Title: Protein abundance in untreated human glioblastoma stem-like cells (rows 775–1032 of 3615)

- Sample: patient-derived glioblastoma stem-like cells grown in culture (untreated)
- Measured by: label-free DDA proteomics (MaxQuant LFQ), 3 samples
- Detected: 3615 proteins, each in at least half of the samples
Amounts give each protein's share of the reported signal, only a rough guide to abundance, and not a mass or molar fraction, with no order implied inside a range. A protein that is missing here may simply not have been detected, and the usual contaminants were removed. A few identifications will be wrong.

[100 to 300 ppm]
- ABCF1 – ATP-binding cassette sub-family F member 1
- ACSS1 – Acetyl-coenzyme A synthetase 2-like, mitochondrial
- ACTN1 – Alpha-actinin-1
- ACTR1A – Alpha-centractin
- ADA – Adenosine deaminase
- AIMP1 – Aminoacyl tRNA synthase complex-interacting multifunctional protein 1
- AIMP2 – Aminoacyl tRNA synthase complex-interacting multifunctional protein 2
- AKR7A2 – Aflatoxin B1 aldehyde reductase member 2
- ALCAM – CD166 antigen
- ALDH7A1 – Alpha-aminoadipic semialdehyde dehydrogenase
- API5 – Apoptosis inhibitor 5
- ARHGAP1 – Rho GTPase-activating protein 1
- ARMC1 – Armadillo repeat-containing protein 1
- ASNS – Asparagine synthetase [glutamine-hydrolyzing]
- ATP1B3 – Sodium/potassium-transporting ATPase subunit beta-3
- ATP5MC1/ATP5MC2/ATP5MC3 – ATP synthase F(0) complex subunit C1, mitochondrial
- ATP5MJ – ATP synthase F(0) complex subunit j, mitochondrial
- ATP5MK – ATP synthase F(0) complex subunit k, mitochondrial
- ATP6V1H – V-type proton ATPase subunit H
- BCAP31 – B-cell receptor-associated protein 31
- BCCIP – BRCA2 and CDKN1A-interacting protein
- BID – BH3-interacting domain death agonist
- BLTP3A – Bridge-like lipid transfer protein family member 3A
- BLVRA – Biliverdin reductase A
- BSG – Basigin
- CAD – Multifunctional protein CAD
- CAPZA2 – F-actin-capping protein subunit alpha-2
- CAT – Catalase
- CCDC88C – Protein Daple
- CD63 – CD63 antigen
- CD9 – CD9 antigen
- CDK4 – Cyclin-dependent kinase 4
- CDV3 – Protein CDV3 homolog
- CKAP4 – Cytoskeleton-associated protein 4
- CMPK1 – UMP-CMP kinase
- CNBP – CCHC-type zinc finger nucleic acid binding protein
- COPA – Coatomer subunit alpha
- COPE – Coatomer subunit epsilon
- COPS3 – COP9 signalosome complex subunit 3
- COX7C – Cytochrome c oxidase subunit 7C, mitochondrial
- CRACD – Capping protein-inhibiting regulator of actin dynamics
- CRKL – Crk-like protein
- CSDE1 – Cold shock domain-containing protein E1
- CSNK2A1/CSNK2A3 – Casein kinase II subunit alpha
- CTBP1 – C-terminal-binding protein 1
- DAD1 – Dolichyl-diphosphooligosaccharide--protein glycosyltransferase subunit DAD1
- DDX18 – ATP-dependent RNA helicase DDX18
- DDX6 – Probable ATP-dependent RNA helicase DDX6
- DIAPH1 – Protein diaphanous homolog 1
- DKC1 – H/ACA ribonucleoprotein complex subunit DKC1
- DLAT – Dihydrolipoyllysine-residue acetyltransferase component of pyruvate dehydrogenase complex, mitochondrial
- DNAJA2 – DnaJ homolog subfamily A member 2
- DNAJB11 – DnaJ homolog subfamily B member 11
- DPYSL3 – Dihydropyrimidinase-related protein 3
- DTYMK – Thymidylate kinase
- DYNC1I2 – Cytoplasmic dynein 1 intermediate chain 2
- EBP – 3-beta-hydroxysteroid-Delta(8),Delta(7)-isomerase
- EEF1E1 – Eukaryotic translation elongation factor 1 epsilon-1
- EHD1 – EH domain-containing protein 1
- EIF3A – Eukaryotic translation initiation factor 3 subunit A
- EIF3C/EIF3CL – Eukaryotic translation initiation factor 3 subunit C
- EIF3E – Eukaryotic translation initiation factor 3 subunit E
- EIF3G – Eukaryotic translation initiation factor 3 subunit G
- EIF4E – Eukaryotic translation initiation factor 4E
- EIF4EBP1 – Eukaryotic translation initiation factor 4E-binding protein 1
- EPB41 – Protein 4.1
- EPS15L1 – Epidermal growth factor receptor substrate 15-like 1
- ERGIC1 – Endoplasmic reticulum-Golgi intermediate compartment protein 1
- ESD – S-formylglutathione hydrolase
- ETFB – Electron transfer flavoprotein subunit beta
- FADS2 – Acyl-CoA 6-desaturase
- FAM50A – Protein FAM50A
- FAM98A – Protein FAM98A
- FTH1 – Ferritin heavy chain
- FUBP3 – Far upstream element-binding protein 3
- GAK – Cyclin-G-associated kinase
- GAMT – Guanidinoacetate N-methyltransferase
- GBA1 – Lysosomal acid glucosylceramidase
- GFUS – GDP-L-fucose synthase
- GLRX3 – Glutaredoxin-3
- GLTP – Glycolipid transfer protein
- GLUD1/GLUD2 – Glutamate dehydrogenase 1, mitochondrial
- GNAI2 – Guanine nucleotide-binding protein G(i) subunit alpha-2
- GNB1 – Guanine nucleotide-binding protein G(I)/G(S)/G(T) subunit beta-1
- GNPDA1 – Glucosamine-6-phosphate deaminase 1
- GNPNAT1 – Glucosamine 6-phosphate N-acetyltransferase
- GNS – N-acetylglucosamine-6-sulfatase
- GRB2 – Growth factor receptor-bound protein 2
- GSPT1 – Eukaryotic peptide chain release factor GTP-binding subunit ERF3A
- H0YC42 – Tumor protein D52
- HARS1 – Histidine--tRNA ligase, cytoplasmic
- HAT1 – Histone acetyltransferase type B catalytic subunit
- HIBADH – 3-hydroxyisobutyrate dehydrogenase, mitochondrial
- HINT2 – Adenosine 5'-monophosphoramidase HINT2
- HK2 – Hexokinase-2
- HNRNPUL1 – Heterogeneous nuclear ribonucleoprotein U-like protein 1
- HSD17B10 – 3-hydroxyacyl-CoA dehydrogenase type-2
- HSD17B12 – Very-long-chain 3-oxoacyl-CoA reductase
- HSD17B4 – Peroxisomal multifunctional enzyme type 2
- HSPH1 – Heat shock protein 105 kDa
- HUWE1 – E3 ubiquitin-protein ligase HUWE1
- HYOU1 – Hypoxia up-regulated protein 1
- IQSEC1 – IQ motif and SEC7 domain-containing protein 1
- IVD – Isovaleryl-CoA dehydrogenase, mitochondrial
- KARS1 – Lysine--tRNA ligase
- KLC1 – Kinesin light chain 1
- KTN1 – Kinectin
- LAMTOR3 – Ragulator complex protein LAMTOR3
- LAMTOR5 – Ragulator complex protein LAMTOR5
- LARP1 – La-related protein 1
- LARS1 – Leucine--tRNA ligase, cytoplasmic
- LASP1 – LIM and SH3 domain protein 1
- LETM1 – Mitochondrial proton/calcium exchanger protein
- LGALS3BP – Galectin-3-binding protein
- LMAN1 – Protein ERGIC-53
- LMNB2 – Lamin-B2
- LSM2 – U6 snRNA-associated Sm-like protein LSm2
- LSM5 – U6 snRNA-associated Sm-like protein LSm5
- LYPLA1 – Acyl-protein thioesterase 1
- MAGOHB/MAGOH – Protein mago nashi homolog 2
- MAP1B – Microtubule-associated protein 1B
- MAP1LC3B/MAP1LC3B2/MAP1LC3A – Microtubule-associated protein 1 light chain 3 beta
- MAP2K2 – Dual specificity mitogen-activated protein kinase kinase 2
- MAPT – Microtubule-associated protein tau
- MARS1 – Methionine--tRNA ligase, cytoplasmic
- MCM5 – DNA replication licensing factor MCM5
- METAP1 – Methionine aminopeptidase 1
- MRPL4 – Large ribosomal subunit protein uL4m
- MRPS16 – Small ribosomal subunit protein bS16m
- MSH2 – DNA mismatch repair protein Msh2
- MT1X – Metallothionein-1X
- MYBBP1A – Myb-binding protein 1A
- MYG1 – MYG1 exonuclease
- NAA15 – N-alpha-acetyltransferase 15, NatA auxiliary subunit
- NANS – N-acetylneuraminate-9-phosphate synthase
- NCLN – BOS complex subunit NCLN
- NDUFA5 – NADH dehydrogenase [ubiquinone] 1 alpha subcomplex subunit 5
- NDUFAF4 – NADH dehydrogenase [ubiquinone] 1 alpha subcomplex assembly factor 4
- NDUFB11 – NADH dehydrogenase [ubiquinone] 1 beta subcomplex subunit 11, mitochondrial
- NDUFS1 – NADH-ubiquinone oxidoreductase 75 kDa subunit, mitochondrial
- NNT – NAD(P) transhydrogenase, mitochondrial
- NOLC1 – Nucleolar and coiled-body phosphoprotein 1
- NOVA2 – RNA-binding protein Nova-2
- NPC2 – NPC intracellular cholesterol transporter 2
- NPM3 – Nucleoplasmin-3
- NUCKS1 – Nuclear ubiquitous casein and cyclin-dependent kinase substrate 1
- NUDT5 – ADP-sugar pyrophosphatase
- NUMA1 – Nuclear mitotic apparatus protein 1
- OGDH – 2-oxoglutarate dehydrogenase complex component E1
- PABPN1 – Polyadenylate-binding protein 2
- PDCD5 – Programmed cell death protein 5
- PDHB – Pyruvate dehydrogenase E1 component subunit beta, mitochondrial
- PFDN5 – Prefoldin subunit 5
- PFKL – ATP-dependent 6-phosphofructokinase, liver type
- PGM1 – Phosphoglucomutase-1
- PGRMC2 – Membrane-associated progesterone receptor component 2
- PITPNB – Phosphatidylinositol transfer protein beta isoform
- PLCG1 – 1-phosphatidylinositol 4,5-bisphosphate phosphodiesterase gamma-1
- PLEC – Plectin
- PLOD3 – Multifunctional procollagen lysine hydroxylase and glycosyltransferase LH3
- PMPCA – Mitochondrial-processing peptidase subunit alpha
- PNN – Pinin
- POLDIP2 – Polymerase delta-interacting protein 2
- PPP1CC – Serine/threonine-protein phosphatase PP1-gamma catalytic subunit
- PPP1R14B – Protein phosphatase 1 regulatory subunit 14B
- PRCP – Lysosomal Pro-X carboxypeptidase
- PRMT1 – Protein arginine N-methyltransferase 1
- PRPS1 – Ribose-phosphate pyrophosphokinase 1
- PSMB4 – Proteasome subunit beta type-4
- PSMB6 – Proteasome subunit beta type-6
- PSMC2 – 26S proteasome regulatory subunit 7
- PSMC4 – 26S proteasome regulatory subunit 6B
- PSMC5 – 26S proteasome regulatory subunit 8
- PSMC6 – 26S proteasome regulatory subunit 10B
- PSMD10 – 26S proteasome non-ATPase regulatory subunit 10
- PSMD3 – 26S proteasome non-ATPase regulatory subunit 3
- PSMD6 – 26S proteasome non-ATPase regulatory subunit 6
- PSMD8 – 26S proteasome non-ATPase regulatory subunit 8
- PUF60 – Poly(U)-binding-splicing factor PUF60
- PYCR3 – Pyrroline-5-carboxylate reductase 3
- QARS1 – Glutamine--tRNA ligase
- RAB14 – Ras-related protein Rab-14
- RAB21 – Ras-related protein Rab-21
- RANBP2 – E3 SUMO-protein ligase RanBP2
- RAP1GAP – Rap1 GTPase-activating protein 1
- RBM14 – RNA-binding protein 14
- RBM39 – RNA-binding protein 39
- RBM8A – RNA-binding protein 8A
- RFC3 – Replication factor C subunit 3
- RFC4 – Replication factor C subunit 4
- RO60 – RNA-binding protein RO60
- RPL36A – Large ribosomal subunit protein eL42
- RPL7L1 – Ribosomal protein uL30-like
- RPRD1B – Regulation of nuclear pre-mRNA domain-containing protein 1B
- RRM1 – Ribonucleoside-diphosphate reductase large subunit
- RRS1 – Ribosome biogenesis regulatory protein homolog
- RUVBL2 – RuvB-like 2
- S100A13 – Protein S100-A13
- SAR1A – Small COPII coat GTPase SAR1A
- SARS1 – Serine--tRNA ligase, cytoplasmic
- SART1 – U4/U6.U5 tri-snRNP-associated protein 1
- SEC13 – Protein SEC13 homolog
- SEC31A – Protein transport protein Sec31A
- SEC61A1 – Protein transport protein Sec61 subunit alpha isoform 1
- SEPTIN11 – Septin-11
- SEPTIN8 – Septin-8
- SEPTIN9 – Septin-9
- SF3A3 – Splicing factor 3A subunit 3
- SF3B2 – Splicing factor 3B subunit 2
- SF3B3 – Splicing factor 3B subunit 3
- SF3B4 – Splicing factor 3B subunit 4
- SF3B5 – Splicing factor 3B subunit 5
- SH3KBP1 – SH3 domain-containing kinase-binding protein 1
- SLC1A4 – Neutral amino acid transporter A
- SLC25A11 – Mitochondrial 2-oxoglutarate/malate carrier protein
- SLC44A1 – Choline transporter-like protein 1
- SMARCC2 – SWI/SNF complex subunit SMARCC2
- SMS – Spermine synthase
- SNRNP70 – U1 small nuclear ribonucleoprotein 70 kDa
- SNRPN/SNRPB – Small nuclear ribonucleoprotein-associated protein N
- SNX1 – Sorting nexin-1
- SORD – Sorbitol dehydrogenase
- SPTBN2 – Spectrin beta chain, non-erythrocytic 2
- SQLE – Squalene monooxygenase
- SRP72 – Signal recognition particle subunit SRP72
- SRRT – Serrate RNA effector molecule homolog
- SRSF9 – Serine/arginine-rich splicing factor 9
- STX12 – Syntaxin-12
- SUMF2 – Inactive C-alpha-formylglycine-generating enzyme 2
- SUMO1 – Small ubiquitin-related modifier 1
- SYNE1 – Nesprin-1
- SYNGR1 – Synaptogyrin-1
- TCEA1 – Transcription elongation factor A protein 1
- TFRC – Transferrin receptor protein 1
- TMCO1 – Calcium load-activated calcium channel
- TMED9 – Transmembrane emp24 domain-containing protein 9
- TMEM97 – Sigma intracellular receptor 2
- TMSB15C/TMSB15B/TMSB15A – Thymosin beta-15C
- TOMM20 – Mitochondrial import receptor subunit TOM20 homolog
- TOMM22 – Mitochondrial import receptor subunit TOM22 homolog
- TOMM70 – Mitochondrial import receptor subunit TOM70
- TSFM – Elongation factor Ts, mitochondrial
- TSNAX – Translin-associated protein X
- UBA3 – NEDD8-activating enzyme E1 catalytic subunit
- UBAP2L – Ubiquitin-associated protein 2-like
- UBE2K – Ubiquitin-conjugating enzyme E2 K
- UBQLN1 – Ubiquilin-1
- UGGT1 – UDP-glucose:glycoprotein glucosyltransferase 1
- UQCRB – Cytochrome b-c1 complex subunit 7
- UQCRFS1/UQCRFS1P1 – Cytochrome b-c1 complex subunit Rieske, mitochondrial
- USP5 – Ubiquitin carboxyl-terminal hydrolase 5
- VDAC3 – Non-selective voltage-gated ion channel VDAC3
- VPS35 – Vacuolar protein sorting-associated protein 35
- WAPL – Wings apart-like protein homolog
- XPNPEP1 – Xaa-Pro aminopeptidase 1
- XPO5 – Exportin-5
- YTHDC2 – 3'-5' RNA helicase YTHDC2
- ZNF207 – BUB3-interacting and GLEBS motif-containing protein ZNF207